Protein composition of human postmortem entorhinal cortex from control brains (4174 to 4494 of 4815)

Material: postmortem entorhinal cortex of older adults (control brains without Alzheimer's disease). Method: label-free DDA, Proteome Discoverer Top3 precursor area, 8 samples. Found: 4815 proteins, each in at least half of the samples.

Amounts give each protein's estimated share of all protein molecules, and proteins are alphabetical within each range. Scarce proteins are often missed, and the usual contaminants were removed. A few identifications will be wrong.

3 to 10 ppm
- ABCA6
- ABCA8
- ABCB10
- ABCB6
- ADAP2
- ADCK1
- ADPGK
- ADSS1
- AGO2
- AGTRAP
- ALKBH4
- ANKRD13A
- ANKRD40
- ANKS1A
- AP3M1
- ARFGAP3
- ARNT2
- ARRB1
- ATG5
- BECN1
- BGN
- BPNT2
- BTRC
- C17orf100
- C1QC
- C1S
- CA8
- CAB39L
- CABLES1
- CALD1
- CARD19
- CARS1
- CAVIN3
- CDC42EP2
- CENPV
- CIAO1
- CIAO2B
- COG6
- COG7
- COPS7B
- CSPG4
- CYGB
- DCAF6
- DDHD1
- DECR2
- DHRS1
- DNAJC16
- DNAJC30
- EDNRB
- EEF1E1
- ELAVL3
- ELMOD2
- ELP4
- EML3
- EPB42
- EVI2A
- FAM234A
- FARS2
- FBXO44
- FCGR1A
- FLAD1
- FMC1
- FMNL1
- FOLR2
- GABRA4
- GABRD
- GALNT16
- GDPGP1
- GFM2
- GIMAP1
- GJC2
- GLCCI1
- GOLGA7
- GOLPH3
- GPR89B
- GRK4
- GTF2F1
- GTPBP10
- GTPBP3
- GUF1
- HAGHL
- HBD
- HDAC5
- HIF1AN
- HMGA1
- HMGN4
- HSPA13
- ICAM1
- ILKAP
- IPO13
- ISLR2
- ISOC1
- ITIH4
- JAK1
- KCNA1
- KCNC1
- KCNIP2
- KCNJ3
- KCTD21
- KLK6
- LACTB2
- LBR
- LIMA1
- LRFN2
- LRIG1
- LRRTM1
- LUC7L2
- MACROH2A2
- MAP2K5
- MEGF10
- MIB1
- MICAL1
- MIOS
- MRPL13
- MRPL41
- MRPL49
- MRPL9
- MRPS23
- MRPS24
- MRPS30
- MSI2
- MTIF3
- MUL1
- MX1
- NAA25
- NAA38
- NAA50
- NEU3
- NFIX
- NMD3
- NME7
- NMT2
- NRDC
- NRP1
- NSUN2
- NT5C3B
- NUP107
- NWD2
- OSBP2
- PARL
- PATJ
- PCBP4
- PDCD4
- PDE4A
- PDE8A
- PDZD8
- PEG10
- PEX3
- PHKA2
- PHKG1
- PHLPP1
- PIKFYVE
- PJA2
- PLRG1
- PLXDC2
- POLDIP3
- PPM1J
- PPP1R14B
- PREX2
- PRR18
- PRTFDC1
- PSME3
- PTCD3
- PTER
- PTPRC
- PURG
- PYM1
- PYURF
- QTRT1
- R3HDM2
- RABGAP1L
- RAD21
- RAD50
- RANBP10
- RASA3
- RBM17
- RELL1
- RELL2
- RPL39
- RPS6KA5
- RRAGD
- RUFY1
- SAA1
- SEC16A
- SEC24A
- SEC61A1
- SEC61A2
- SEC63
- SLC1A1
- SLC29A1
- SLC35F1
- SLC43A3
- SLC8A3
- SLITRK5
- SMG1
- SNRNP40
- SPINT2
- SRA1
- STRADA
- SV2C
- SYBU
- TAP2
- TATDN3
- TBC1D1
- TBL2
- TBR1
- TENM1
- TENM3
- TEX2
- TGFBI
- TMEM143
- TRAF3
- TRAF6
- TRMT112
- TSSC4
- TTC38
- TTC5
- TUBGCP2
- UBASH3B
- UBE2R2
- UCKL1
- UNC119
- UNC45A
- USP19
- USP25
- USP4
- USP54
- UVRAG
- VPS37C
- VSTM2B
- WBP11
- WDR18
- WWOX
- WWP2
- YBX1
- YTHDC1
- ZDHHC17

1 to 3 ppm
- ADH1B
- AMT
- ANAPC7
- ANKIB1
- APIP
- ARG2
- ARHGEF1
- ARMC8
- C2orf72
- CACNA1C
- CACNB2
- CCP110
- CDC23
- CLYBL
- COX15
- CRADD
- CTSG
- CXorf38
- DDA1
- DENND5A
- DHTKD1
- DIAPH2
- DNAL4
- DPP6
- DPP8
- DPY19L3
- EFL1
- EIF1AD
- EIF2A
- EML4
- EPB41L5
- ETNPPL
- EXD2
- FBXO45
- FBXO7
- FOXRED1
- FUT8
- GARNL3
- GATB
- GPN1
- GRM4
- GSTT2B
- GTF2F2
- IL1RAPL1
- JPT2
- KLHL42
- KSR2
- MAGED2
- MAVS
- MID1
- MTA1
- NECAP2
- NF2
- NOP10
- NUP210
- NUP214
- PIR
- PLD2
- PRPH
- RAB34
- RINT1
- RSRC2
- SAA4
- SCFD2
- SGCD
- SLC25A29
- SNRPGP15
- SNX8
- SPEG
- SYT6
- TAFA5
- TARS2
- TBXAS1
- TRIP12
- TRMT10C
- TRUB1
- TSPYL4
- UBE4B
- UEVLD
- UNC5C
- URI1
- USP12
- WSB2
- ZNF512